## Rgs9 (Regulator of G-protein signaling 9) in Mus musculus

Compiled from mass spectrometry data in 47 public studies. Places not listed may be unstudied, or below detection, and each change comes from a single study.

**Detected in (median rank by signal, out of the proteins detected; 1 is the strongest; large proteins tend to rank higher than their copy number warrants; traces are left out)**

- neural retina: no. 520 of 6200 (2 studies, 280 to 750)
- retina: no. 390 of 3100 (15 studies, middle half 340 to 580)
- cortical GFP-negative cells: no. 1200 of 4700 (1 study)
- striatum: no. 1500 of 5400 (8 studies, middle half 1200 to 2100)
- cerebral cortex: no. 3300 of 7700 (2 studies, 2300 to 4400)
- nucleus accumbens: no. 2400 of 3600 (2 studies, 1200 to 3500)
- brain: no. 3600 of 6900 (9 studies, middle half 2800 to 4100)
- intestine: no. 4400 of 8000 (1 study)
- primary neurons: no. 5600 of 9200 (1 study)
- liver: no. 6600 of 11000 (1 study)
- kidney: no. 7100 of 11000 (1 study)

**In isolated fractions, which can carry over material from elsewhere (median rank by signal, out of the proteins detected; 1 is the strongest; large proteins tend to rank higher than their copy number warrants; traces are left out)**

- retina photoreceptor segments, photoreceptor segments: no. 64 of 3000 (1 study)
- retina, membranes: no. 93 of 4200 (1 study)
- retina outer nuclear layer, outer nuclear layer: no. 470 of 3200 (1 study)
- brain, extracellular vesicles: no. 780 of 3700 (1 study)
- striatum synaptosomes, synaptosomes: no. 670 of 2500 (1 study)
- cerebral cortex, synaptoneurosomes: no. 1600 of 8600 (1 study)
- striatum, synaptosomes: no. 2100 of 7800 (1 study)

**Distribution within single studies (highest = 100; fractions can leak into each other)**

- brain 100, liver 25, kidney 20
- frontal cortex 100, striatum 83, olfactory bulb 65

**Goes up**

- 4 weeks vs 1 week of age [brain of C57BL/6J mice]: 3.2-fold (n=9)

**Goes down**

- AdipoR1 knockout vs wild type [neural retina of mice]: 4.1-fold (n=6)
- Rho P23H/WT retinitis pigmentosa model vs wild type [retinas of adult C57BL/6J mice]: 1.7-fold (n=8)
- rd10 retinal degeneration vs wild type, both dark-reared [retina of dark-reared C57BL/6J mice at about postnatal day 37]: 2.8-fold (n=4)
- rd10 retinal degeneration vs wild type [retinas of young adult C57BL/6J mice raised in the dark until P28 then in cyclic light]: quantified only in wild-type (n=6)

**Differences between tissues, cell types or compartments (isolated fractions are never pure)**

- cerebellum vs frontal cortex [Mus musculus]: quantified only in Frontal cortex (n=8)
- kidney vs brain [Mus musculus]: 5.2-fold lower (n=2)
- liver vs brain [Mus musculus]: 4.1-fold lower (n=2)
- outer nuclear layer vs photoreceptor segments, in control mice [Mus musculus]: 11-fold lower (n=6)

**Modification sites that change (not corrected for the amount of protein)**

- S600 phosphorylation (O54828): TrkC D240A;D242A knock-in vs wild type [cortex of 4-6 week-old mice]: 1.3-fold higher (n=4)